# Pseudomonas aeruginosa kdpD (histidine kinase)

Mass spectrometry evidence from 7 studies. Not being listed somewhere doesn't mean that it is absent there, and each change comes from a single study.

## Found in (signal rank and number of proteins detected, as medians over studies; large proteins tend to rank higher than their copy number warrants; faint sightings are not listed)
  cultured cells: no. 1800 of 3400 (5 studies, 1300 to 1900)
  cultured cells (Pseudomonas aeruginosa with Pseudomonas phage phiKZ): no. 2100 of 3300 (1 study)
  cultured cells (Pseudomonas aeruginosa with Pseudomonas phage WCHPA-P1): no. 2400 of 3400 (1 study)

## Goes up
  carbenicillin (4 h) vs untreated 4 h control [Pseudomonas aeruginosa clinical isolate LESB58 grown in cation-adjusted Mueller-Hinton broth]: 2-fold (n=4)

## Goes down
  oxaborole-resistant mutant 10 vs wild type [Pseudomonas aeruginosa cultured in LB medium to early stationary phase]: 1.6-fold (n=4)
  nutrient-replete growth vs 48 h nitrogen starvation [Pseudomonas aeruginosa UCBPP-PA14 cells in MOPS minimal medium]: 2.1-fold (n=4)